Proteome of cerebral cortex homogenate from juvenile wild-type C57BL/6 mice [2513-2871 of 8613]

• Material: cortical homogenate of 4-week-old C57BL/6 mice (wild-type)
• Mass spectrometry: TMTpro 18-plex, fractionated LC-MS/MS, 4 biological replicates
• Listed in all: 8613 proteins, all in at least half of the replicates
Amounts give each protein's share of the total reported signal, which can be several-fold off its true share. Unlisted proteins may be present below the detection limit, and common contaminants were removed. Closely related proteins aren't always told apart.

2513. Psmd4 26S proteasome non-ATPase regulatory subunit 4 [0.011%]
2514. Phldb1 Pleckstrin homology-like domain family B member 1 [0.011%]
2515. Ddhd2 Triacylglycerol hydrolase DDHD2 [0.011%]
2516. Syap1 Synapse-associated protein 1 [0.011%]
2517. Abcb7 Iron-sulfur clusters transporter ABCB7, mitochondrial [0.011%]
2518. Abhd6 Monoacylglycerol lipase ABHD6 [0.011%]
2519. Tagln2 Transgelin-2 [0.011%]
2520. Arid1b AT-rich interactive domain-containing protein 1B [0.011%]
2521. Cstf3 Cleavage stimulation factor subunit 3 [0.011%]
2522. Ndufv3 NADH:ubiquinone oxidoreductase core subunit V3 [0.011%]
2523. Psmd8 26S proteasome non-ATPase regulatory subunit 8 [0.011%]
2524. Nudt21 Cleavage and polyadenylation specificity factor subunit 5 [0.011%]
2525. Slitrk5 SLIT and NTRK-like protein 5 [0.011%]
2526. Atp5pf ATP synthase peripheral stalk subunit F6, mitochondrial [0.011%]
2527. Pnpla8 Calcium-independent phospholipase A2-gamma [0.011%]
2528. Gucy1a1 Guanylate cyclase soluble subunit alpha-1 [0.011%]
2529. Niban2 Protein Niban 2 [0.011%]
2530. Snta1 Alpha-1-syntrophin [0.011%]
2531. Mrps27 Small ribosomal subunit protein mS27 [0.011%]
2532. Mob4 MOB-like protein phocein [0.011%]
2533. Pdxdc1 Pyridoxal-dependent decarboxylase domain-containing protein 1 [0.011%]
2534. Tprg1l Tumor protein p63-regulated gene 1-like protein [0.011%]
2535. Ddx23 Probable ATP-dependent RNA helicase DDX23 [0.011%]
2536. Cd81 CD81 antigen [0.011%]
2537. Rbbp9 Serine hydrolase RBBP9 [0.011%]
2538. Ik Protein Red [0.011%]
2539. Prkg2 cGMP-dependent protein kinase 2 [0.011%]
2540. Stk32c Serine/threonine-protein kinase 32C [0.011%]
2541. Raly RNA-binding protein Raly [0.011%]
2542. Trappc5 Trafficking protein particle complex subunit 5 [0.011%]
2543. Prkag2 5'-AMP-activated protein kinase subunit gamma-2 [0.011%]
2544. Cntn3 Contactin-3 [0.011%]
2545. Cxadr Coxsackievirus and adenovirus receptor homolog [0.011%]
2546. Tom1 Target of Myb1 membrane trafficking protein [0.011%]
2547. Grid1 Glutamate receptor ionotropic, delta-1 [0.011%]
2548. Them4 Acyl-coenzyme A thioesterase THEM4 [0.011%]
2549. Mrps30 Large ribosomal subunit protein mL65 [0.011%]
2550. Gramd1b Protein Aster-B [0.011%]
2551. Fubp3 Far upstream element (FUSE) binding protein 3 [0.011%]
2552. Stk38l Serine/threonine-protein kinase 38-like [0.011%]
2553. Chchd3 MICOS complex subunit Mic19 [0.011%]
2554. Thnsl1 Threonine synthase-like 1 [0.011%]
2555. Plppr3 Phospholipid phosphatase-related protein type 3 [0.011%]
2556. Pex5 Peroxisomal targeting signal 1 receptor [0.011%]
2557. Sema4d Semaphorin-4D [0.011%]
2558. Atp5if1 ATPase inhibitor, mitochondrial [0.011%]
2559. Rpl14 Large ribosomal subunit protein eL14 [0.011%]
2560. Acsl5 Long-chain-fatty-acid--CoA ligase 5 [0.011%]
2561. Necab2 N-terminal EF-hand calcium-binding protein 2 [0.011%]
2562. Tbce Tubulin-specific chaperone E [0.011%]
2563. Impact Protein IMPACT [0.011%]
2564. Nagk N-acetyl-D-glucosamine kinase [0.011%]
2565. Scrn3 Secernin-3 [0.011%]
2566. Cryl1 Lambda-crystallin homolog [0.011%]
2567. Chid1 Chitinase domain-containing protein 1 [0.011%]
2568. Syt17 Synaptotagmin-17 [0.011%]
2569. Rpl34 Large ribosomal subunit protein eL34 [0.011%]
2570. Mrpl19 Large ribosomal subunit protein bL19m [0.011%]
2571. Rpl31 Large ribosomal subunit protein eL31 [0.011%]
2572. Pip4k2a Phosphatidylinositol 5-phosphate 4-kinase type-2 alpha [0.011%]
2573. Grhpr Glyoxylate reductase/hydroxypyruvate reductase [0.011%]
2574. Arfgap2 ADP-ribosylation factor GTPase-activating protein 2 [0.011%]
2575. Ube2l3 Ubiquitin-conjugating enzyme E2 L3 [0.011%]
2576. Rab5b Ras-related protein Rab-5B [0.011%]
2577. Mlf2 Myeloid leukemia factor 2 [0.011%]
2578. Hectd3 E3 ubiquitin-protein ligase HECTD3 [0.011%]
2579. Tcof1 Treacle protein [0.011%]
2580. Itga1 Integrin alpha-1 [0.011%]
2581. Kcna2 Potassium voltage-gated channel subfamily A member 2 [0.011%]
2582. Gclm Glutamate--cysteine ligase regulatory subunit [0.011%]
2583. Scamp3 Secretory carrier-associated membrane protein [0.011%]
2584. Ythdc2 3'-5' RNA helicase YTHDC2 [0.011%]
2585. Znf512 Zinc finger protein 512 [0.011%]
2586. Gm20431 Predicted gene 20431 [0.011%]
2587. Ccdc85a Coiled-coil domain-containing protein 85A [0.011%]
2588. Endod1 Endonuclease domain-containing 1 protein [0.011%]
2589. Tsfm Elongation factor Ts, mitochondrial [0.011%]
2590. Cdk17 Cyclin-dependent kinase 17 [0.011%]
2591. Folh1 Glutamate carboxypeptidase 2 [0.011%]
2592. Fkbp8 Peptidyl-prolyl cis-trans isomerase FKBP8 [0.011%]
2593. Eif4h Eukaryotic translation initiation factor 4H [0.011%]
2594. Mpp1 55 kDa erythrocyte membrane protein [0.011%]
2595. Prkcz Protein kinase C zeta type [0.011%]
2596. Ube2z Ubiquitin-conjugating enzyme E2 Z [0.011%]
2597. Pabpc4 Polyadenylate-binding protein [0.011%]
2598. Depdc5 GATOR1 complex protein DEPDC5 [0.011%]
2599. S100b Protein S100-B [0.011%]
2600. Ankle2 Ankyrin repeat and LEM domain-containing protein 2 [0.011%]
2601. Sec13 Protein SEC13 homolog [0.011%]
2602. Scyl1 N-terminal kinase-like protein [0.011%]
2603. Adrm1 Proteasomal ubiquitin receptor ADRM1 [0.011%]
2604. Blvra Biliverdin reductase A [0.011%]
2605. Dhx57 Putative ATP-dependent RNA helicase DHX57 [0.011%]
2606. Slc30a3 Probable proton-coupled zinc antiporter SLC30A3 [0.011%]
2607. Slc44a1 Choline transporter-like protein 1 [0.01%]
2608. Eif3f Eukaryotic translation initiation factor 3 subunit F [0.01%]
2609. Ppm1f Protein phosphatase 1F [0.01%]
2610. Cbs Cystathionine beta-synthase [0.01%]
2611. Pmm1 Phosphomannomutase 1 [0.01%]
2612. Fhip1b FHF complex subunit HOOK-interacting protein 1B [0.01%]
2613. Aplp2 Amyloid beta precursor like protein 2 [0.01%]
2614. Atg2a Autophagy-related protein 2 homolog A [0.01%]
2615. Ppp1r2 Protein phosphatase inhibitor 2 [0.01%]
2616. Ttc39c Tetratricopeptide repeat protein 39C [0.01%]
2617. Rbm39 RNA-binding protein 39 [0.01%]
2618. Gstk1 Glutathione S-transferase kappa 1 [0.01%]
2619. Grik2 Glutamate receptor ionotropic, kainate 2 [0.01%]
2620. Spon1 Spondin-1 [0.01%]
2621. Coq4 Ubiquinone biosynthesis protein COQ4 homolog, mitochondrial [0.01%]
2622. Cnr1 Cannabinoid receptor 1 [0.01%]
2623. Txlna Alpha-taxilin [0.01%]
2624. Rps26 Small ribosomal subunit protein eS26 [0.01%]
2625. Gdpd1 Lysophospholipase D GDPD1 [0.01%]
2626. Nup160 Nuclear pore complex protein Nup160 [0.01%]
2627. Dpp9 Dipeptidyl peptidase 9 [0.01%]
2628. Apool MICOS complex subunit Mic27 [0.01%]
2629. Dnajb5 DnaJ homolog subfamily B member 5 [0.01%]
2630. Ykt6 Synaptobrevin homolog YKT6 [0.01%]
2631. Fhip2a FHF complex subunit HOOK interacting protein 2A [0.01%]
2632. Pcyox1l Prenylcysteine oxidase 1-like [0.01%]
2633. Wdr91 WD repeat-containing protein 91 [0.01%]
2634. Alyref THO complex subunit 4 [0.01%]
2635. Sccpdh Saccharopine dehydrogenase-like oxidoreductase [0.01%]
2636. Dennd5b DENN domain-containing protein 5B [0.01%]
2637. Dctn3 Dynactin subunit 3 [0.01%]
2638. Spire1 Protein spire homolog 1 [0.01%]
2639. Dop1b Protein DOP1B [0.01%]
2640. Jakmip3 Janus kinase and microtubule-interacting protein 3 [0.01%]
2641. Ccdc6 Coiled-coil domain-containing protein 6 [0.01%]
2642. Ndufs6 NADH dehydrogenase [ubiquinone] iron-sulfur protein 6, mitochondrial [0.01%]
2643. Rbm26 RNA-binding protein 26 [0.01%]
2644. Nrbp2 Nuclear receptor-binding protein 2 [0.01%]
2645. Efnb2 Ephrin-B2 [0.01%]
2646. Ciapin1 Anamorsin [0.01%]
2647. Gmfb Glia maturation factor beta [0.01%]
2648. Pik3r2 Phosphatidylinositol 3-kinase regulatory subunit beta [0.01%]
2649. Serpine2 Glia-derived nexin [0.01%]
2650. Septin2 Septin-2 [0.01%]
2651. H1-0 Histone H1.0 [0.01%]
2652. Far1 Fatty acyl-CoA reductase 1 [0.01%]
2653. Nbdy Negative regulator of P-body association [0.01%]
2654. Vldlr Very low-density lipoprotein receptor [0.01%]
2655. Snrpa U1 small nuclear ribonucleoprotein A [0.01%]
2656. Rpl35 Large ribosomal subunit protein uL29 [0.01%]
2657. Vps39 Vam6/Vps39-like protein [0.01%]
2658. Spock2 Testican-2 [0.01%]
2659. Slc4a7 Anion exchange protein [0.01%]
2660. Tnrc6b Trinucleotide repeat-containing gene 6B protein [0.01%]
2661. Baz1b Tyrosine-protein kinase BAZ1B [0.01%]
2662. Dpp8 Dipeptidyl peptidase 8 [0.01%]
2663. Kcnd2 A-type voltage-gated potassium channel KCND2 [0.01%]
2664. Ccsap Centriole, cilia and spindle-associated protein [0.01%]
2665. Adam11 Disintegrin and metalloproteinase domain-containing protein 11 [0.01%]
2666. Kif3c Kinesin-like protein KIF3C [0.01%]
2667. Atl3 Atlastin-3 [0.01%]
2668. Adcy8 Adenylate cyclase type 8 [0.01%]
2669. Frmd4a FERM domain-containing protein 4A [0.01%]
2670. Agps Alkyldihydroxyacetonephosphate synthase, peroxisomal [0.01%]
2671. Cbl E3 ubiquitin-protein ligase CBL [0.01%]
2672. Znf326 DBIRD complex subunit ZNF326 [0.01%]
2673. Parva Alpha-parvin [0.01%]
2674. Rab4a Ras-related protein Rab-4A [0.01%]
2675. Abcb8 Mitochondrial potassium channel ATP-binding subunit [0.01%]
2676. Dgkd Diacylglycerol kinase delta [0.01%]
2677. Snx30 Sorting nexin-30 [0.01%]
2678. Gltp Glycolipid transfer protein [0.01%]
2679. Timm9 Mitochondrial import inner membrane translocase subunit Tim9 [0.01%]
2680. Pmm2 Phosphomannomutase 2 [0.01%]
2681. Zmpste24 CAAX prenyl protease 1 homolog [0.01%]
2682. Epdr1 Mammalian ependymin-related protein 1 [0.01%]
2683. Pnma8b PNMA family member 8B [0.01%]
2684. Rbm17 Splicing factor 45 [0.01%]
2685. Acyp1 Acylphosphatase-1 [0.01%]
2686. Pde4d 3',5'-cyclic-AMP phosphodiesterase 4D [0.01%]
2687. Pi4k2a Phosphatidylinositol 4-kinase type 2-alpha [0.01%]
2688. Tial1 Nucleolysin TIAR [0.01%]
2689. Psme3 Proteasome activator complex subunit 3 [0.01%]
2690. Nasp Nuclear autoantigenic sperm protein [0.01%]
2691. Osbp2 Oxysterol-binding protein 2 [0.01%]
2692. Iqsec3 IQ motif and SEC7 domain-containing protein 3 [0.01%]
2693. Aacs Acetoacetyl-CoA synthetase [0.01%]
2694. Pkn1 Serine/threonine-protein kinase N1 [0.01%]
2695. Arhgap25 Rho GTPase-activating protein 25 [0.01%]
2696. Tbck TBC domain-containing protein kinase-like protein [0.01%]
2697. Fam169a Soluble lamin-associated protein of 75 kDa [0.01%]
2698. Ddx21 Nucleolar RNA helicase 2 [0.01%]
2699. Tbcel Tubulin-specific chaperone cofactor E-like protein [0.01%]
2700. Acy1 Aminoacylase-1 [0.01%]
2701. Trpm3 Transient receptor potential cation channel subfamily M member 3 [0.01%]
2702. Crkl Crk-like protein [0.01%]
2703. Gmpr2 GMP reductase 2 [0.01%]
2704. Fam171b Protein FAM171B [0.01%]
2705. Fkbp1a Peptidyl-prolyl cis-trans isomerase FKBP1A [0.01%]
2706. Cryzl1 Quinone oxidoreductase-like protein 1 [0.01%]
2707. Gabra3 Gamma-aminobutyric acid receptor subunit alpha-3 [0.01%]
2708. Stau1 Double-stranded RNA-binding protein Staufen homolog 1 [0.01%]
2709. Clcn6 H(+)/Cl(-) exchange transporter 6 [0.01%]
2710. Preb Guanine nucleotide-exchange factor SEC12 [0.01%]
2711. Slc30a9 Proton-coupled zinc antiporter SLC30A9, mitochondrial [0.01%]
2712. Vps16 Vacuolar protein sorting-associated protein 16 homolog [0.01%]
2713. Ubtf Nucleolar transcription factor 1 [0.01%]
2714. Rnf40 E3 ubiquitin-protein ligase BRE1B [0.01%]
2715. Cyp51a1 Lanosterol 14-alpha demethylase [0.01%]
2716. Ap3b1 AP-3 complex subunit beta-1 [0.01%]
2717. Ythdf3 YTH domain-containing family protein 3 [0.01%]
2718. Map2k6 Dual specificity mitogen-activated protein kinase kinase 6 [0.01%]
2719. Ppp2r2c Serine/threonine-protein phosphatase 2A 55 kDa regulatory subunit B gamma isoform [0.01%]
2720. Cnnm2 Metal transporter CNNM2 [0.01%]
2721. Syt12 Synaptotagmin-12 [0.01%]
2722. Rpl36 Large ribosomal subunit protein eL36 [0.01%]
2723. Tns1 Tensin-1 [0.01%]
2724. Golga5 Golgin subfamily A member 5 [0.0099%]
2725. Usp19 Ubiquitin carboxyl-terminal hydrolase 19 [0.0099%]
2726. Cracd Capping protein-inhibiting regulator of actin dynamics [0.0099%]
2727. Kcnc1 Voltage-gated potassium channel KCNC1 [0.0099%]
2728. Csmd1 CUB and sushi domain-containing protein 1 [0.0099%]
2729. Syt2 Synaptotagmin-2 [0.0099%]
2730. Lzts1 Leucine zipper putative tumor suppressor 1 [0.0099%]
2731. Sord Sorbitol dehydrogenase [0.0099%]
2732. Lin7a Protein lin-7 homolog A [0.0099%]
2733. Alpl Alkaline phosphatase, tissue-nonspecific isozyme [0.0099%]
2734. Eif3k Eukaryotic translation initiation factor 3 subunit K [0.0099%]
2735. Mug1 Murinoglobulin-1 [0.0099%]
2736. Exog Nuclease EXOG, mitochondrial [0.0099%]
2737. Rpl28 Large ribosomal subunit protein eL28 [0.0099%]
2738. Slc20a2 Sodium-dependent phosphate transporter 2 [0.0099%]
2739. Inpp1 Inositol polyphosphate 1-phosphatase [0.0099%]
2740. Fam162a Protein FAM162A [0.0099%]
2741. Sgta Small glutamine-rich tetratricopeptide repeat-containing protein alpha [0.0099%]
2742. Lrsam1 E3 ubiquitin-protein ligase LRSAM1 [0.0099%]
2743. Eml4 Echinoderm microtubule-associated protein-like 4 [0.0099%]
2744. Kpna1 Importin subunit alpha-5 [0.0099%]
2745. Ubxn2b UBX domain-containing protein 2B [0.0099%]
2746. Spast Spastin [0.0099%]
2747. Ndufb2 NADH dehydrogenase [ubiquinone] 1 beta subcomplex subunit 2, mitochondrial [0.0098%]
2748. Lrrc4b Leucine-rich repeat-containing protein 4B [0.0098%]
2749. Prkaca cAMP-dependent protein kinase catalytic subunit alpha [0.0098%]
2750. Mog Myelin-oligodendrocyte glycoprotein [0.0098%]
2751. Lemd3 Inner nuclear membrane protein Man1 [0.0098%]
2752. Chmp7 Charged multivesicular body protein 7 [0.0098%]
2753. Arsb Arylsulfatase B [0.0098%]
2754. Ftl1 Ferritin light chain 1 [0.0098%]
2755. Hcn2 Potassium/sodium hyperpolarization-activated cyclic nucleotide-gated channel 2 [0.0098%]
2756. Ptgr3 Prostaglandin reductase-3 [0.0098%]
2757. Slc7a14 Solute carrier family 7 member 14 [0.0098%]
2758. Rbfox3 RNA binding protein fox-1 homolog 3 [0.0098%]
2759. Pnpla6 Patatin-like phospholipase domain-containing protein 6 [0.0098%]
2760. Ufd1 Ubiquitin recognition factor in ER-associated degradation protein 1 [0.0098%]
2761. Hacd3 Very-long-chain (3R)-3-hydroxyacyl-CoA dehydratase 3 [0.0098%]
2762. Ipcef1 Interactor protein for cytohesin exchange factors 1 [0.0098%]
2763. Trip12 E3 ubiquitin-protein ligase TRIP12 [0.0098%]
2764. Bltp2 Bridge-like lipid transfer protein family member 2 [0.0098%]
2765. Ppp1r12c Protein phosphatase 1 regulatory subunit 12C [0.0097%]
2766. Ipo11 Importin-11 [0.0097%]
2767. Armt1 Damage-control phosphatase ARMT1 [0.0097%]
2768. Peak1 Inactive tyrosine-protein kinase PEAK1 [0.0097%]
2769. Mybbp1a Myb-binding protein 1A [0.0097%]
2770. Zc3h4 Zinc finger CCCH domain-containing protein 4 [0.0097%]
2771. Mrps5 Small ribosomal subunit protein uS5m [0.0097%]
2772. Srpra Signal recognition particle receptor subunit alpha [0.0097%]
2773. Pla2g7 Platelet-activating factor acetylhydrolase [0.0097%]
2774. Lmtk2 Serine/threonine-protein kinase LMTK2 [0.0097%]
2775. Prp4k Serine/threonine-protein kinase PRP4 homolog [0.0097%]
2776. Htatsf1 17S U2 SnRNP complex component HTATSF1 [0.0097%]
2777. Slc9a1 Sodium/hydrogen exchanger 1 [0.0097%]
2778. Reln Reelin [0.0097%]
2779. Gatb Glutamyl-tRNA(Gln) amidotransferase subunit B, mitochondrial [0.0097%]
2780. Prxl2b Prostamide/prostaglandin F synthase [0.0097%]
2781. Rab4b Ras-related protein Rab-4B [0.0097%]
2782. Hdac4 Histone deacetylase 4 [0.0097%]
2783. Rabggtb Geranylgeranyl transferase type-2 subunit beta [0.0097%]
2784. Eipr1 EARP and GARP complex-interacting protein 1 [0.0096%]
2785. Nsun2 RNA cytosine C(5)-methyltransferase NSUN2 [0.0096%]
2786. Akap7 A-kinase anchor protein 7 isoform gamma [0.0096%]
2787. Tpm4 Tropomyosin alpha-4 chain [0.0096%]
2788. Pfdn6 Prefoldin subunit 6 [0.0096%]
2789. Dynll1 Dynein light chain 1, cytoplasmic [0.0096%]
2790. Cnnm3 Metal transporter CNNM3 [0.0096%]
2791. Btbd17 BTB/POZ domain-containing protein 17 [0.0096%]
2792. Hdgfl2 Hepatoma-derived growth factor-related protein 2 [0.0096%]
2793. Rmdn1 Regulator of microtubule dynamics protein 1 [0.0096%]
2794. Rgs12 Regulator of G-protein signaling 12 [0.0096%]
2795. Srsf4 Serine/arginine-rich splicing factor 4 [0.0096%]
2796. Aprt Adenine phosphoribosyltransferase [0.0096%]
2797. Twf2 Twinfilin-2 [0.0096%]
2798. Ppif Peptidyl-prolyl cis-trans isomerase F, mitochondrial [0.0096%]
2799. Itch E3 ubiquitin-protein ligase Itchy [0.0096%]
2800. Mdga2 MAM domain-containing glycosylphosphatidylinositol anchor protein 2 [0.0096%]
2801. Ptprj Receptor-type tyrosine-protein phosphatase eta [0.0096%]
2802. Serpina3k Serine protease inhibitor A3K [0.0096%]
2803. Bzw2 eIF5-mimic protein 1 [0.0096%]
2804. Rps7 Small ribosomal subunit protein eS7 [0.0096%]
2805. Ptgr2 Prostaglandin reductase 2 [0.0096%]
2806. Abcc8 ATP-binding cassette sub-family C member 8 [0.0096%]
2807. Anln Anillin [0.0096%]
2808. Ate1 Arginyl-tRNA--protein transferase 1 [0.0096%]
2809. Hid1 Protein HID1 [0.0096%]
2810. Rida 2-iminobutanoate/2-iminopropanoate deaminase [0.0095%]
2811. Trappc14 Trafficking protein particle complex subunit 14 [0.0095%]
2812. Mrpl41 Large ribosomal subunit protein mL41 [0.0095%]
2813. Chat Choline O-acetyltransferase [0.0095%]
2814. Syt11 Synaptotagmin-11 [0.0095%]
2815. Cspg5 Chondroitin sulfate proteoglycan 5 [0.0095%]
2816. Psmb6 Proteasome subunit beta type-6 [0.0095%]
2817. Nacad NAC-alpha domain-containing protein 1 [0.0095%]
2818. Rtn4ip1 NAD(P)H oxidoreductase RTN4IP1, mitochondrial [0.0095%]
2819. Cplx3 Complexin-3 [0.0095%]
2820. Babam2 BRISC and BRCA1-A complex member 2 [0.0095%]
2821. Sec61a1 Protein transport protein Sec61 subunit alpha isoform 1 [0.0095%]
2822. Suox Sulfite oxidase, mitochondrial [0.0095%]
2823. Stau2 Double-stranded RNA-binding protein Staufen homolog 2 [0.0095%]
2824. Pak3 Serine/threonine-protein kinase PAK 3 [0.0095%]
2825. Zranb2 Zinc finger Ran-binding domain-containing protein 2 [0.0095%]
2826. Cyp2d22 Cytochrome P450 [0.0095%]
2827. Nrp1 Neuropilin-1 [0.0095%]
2828. Hsdl1 Inactive hydroxysteroid dehydrogenase-like protein 1 [0.0095%]
2829. Ahi1 Jouberin [0.0095%]
2830. Smarcd1 SWI/SNF-related matrix-associated actin-dependent regulator of chromatin subfamily D member 1 [0.0095%]
2831. Robo1 Roundabout homolog 1 [0.0095%]
2832. Mrpl39 Large ribosomal subunit protein mL39 [0.0095%]
2833. Tbc1d5 TBC1 domain family member 5 [0.0095%]
2834. Vps26a Vacuolar protein sorting-associated protein 26A [0.0095%]
2835. Mtnd5 NADH-ubiquinone oxidoreductase chain 5 [0.0095%]
2836. Nsdhl Sterol-4-alpha-carboxylate 3-dehydrogenase, decarboxylating [0.0095%]
2837. Ubac1 Ubiquitin-associated domain-containing protein 1 [0.0095%]
2838. Vps29 Vacuolar protein sorting-associated protein 29 [0.0095%]
2839. Atrn Attractin [0.0095%]
2840. Cds2 Phosphatidate cytidylyltransferase 2 [0.0095%]
2841. Upf2 Regulator of nonsense transcripts 2 [0.0095%]
2842. Fto Alpha-ketoglutarate-dependent dioxygenase FTO [0.0095%]
2843. Glb1 Beta-galactosidase [0.0095%]
2844. Nop58 Nucleolar protein 58 [0.0095%]
2845. Tbc1d13 TBC1 domain family member 13 [0.0094%]
2846. Akap8l A-kinase anchor protein 8-like [0.0094%]
2847. Chga Chromogranin-A [0.0094%]
2848. Srrm1 Serine/arginine repetitive matrix protein 1 [0.0094%]
2849. Adck1 AarF domain-containing protein kinase 1 [0.0094%]
2850. Hap1 Huntingtin-associated protein 1 [0.0094%]
2851. Ddhd1 DDHD domain containing 1 [0.0094%]
2852. Cyp2j9 unspecific monooxygenase [0.0094%]
2853. Abcd2 ATP-binding cassette sub-family D member 2 [0.0094%]
2854. Hint1 Adenosine 5'-monophosphoramidase HINT1 [0.0094%]
2855. Prpsap1 Phosphoribosyl pyrophosphate synthase-associated protein 1 [0.0094%]
2856. Dtd1 D-aminoacyl-tRNA deacylase 1 [0.0094%]
2857. Ubxn1 UBX domain-containing protein 1 [0.0094%]
2858. Gopc Golgi-associated PDZ and coiled-coil motif-containing protein [0.0094%]
2859. Glrx3 Glutaredoxin-3 [0.0094%]
2860. Pip5k1a Phosphatidylinositol 4-phosphate 5-kinase type-1 alpha [0.0094%]
2861. Jakmip2 Janus kinase and microtubule interacting protein 2 [0.0094%]
2862. Nadk2 NAD kinase 2, mitochondrial [0.0094%]
2863. Prkra Interferon-inducible double-stranded RNA-dependent protein kinase activator A [0.0094%]
2864. Supt6h Transcription elongation factor SPT6 [0.0094%]
2865. Mfn1 Mitofusin-1 [0.0094%]
2866. Zer1 Protein zer-1 homolog [0.0094%]
2867. Ndufaf2 NADH dehydrogenase [ubiquinone] 1 alpha subcomplex assembly factor 2 [0.0094%]
2868. Gabrb3 Gamma-aminobutyric acid receptor subunit beta-3 [0.0093%]
2869. Lrp4 Low-density lipoprotein receptor-related protein 4 [0.0093%]
2870. Atox1 Copper transport protein ATOX1 [0.0093%]
2871. Elp4 Elongator complex protein 4 [0.0093%]